Title: leu-5 (Leucine--tRNA ligase, mitochondrial) in Neurospora crassa

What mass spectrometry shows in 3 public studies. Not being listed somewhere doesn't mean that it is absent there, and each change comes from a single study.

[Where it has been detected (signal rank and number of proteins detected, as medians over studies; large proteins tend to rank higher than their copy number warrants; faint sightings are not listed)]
- cultured cells  no. 1300 of 3200 (2 studies, 1100 to 1600)
- conidia  no. 1500 of 3600 (1 study)
- mycelium  no. 1800 of 3600 (1 study)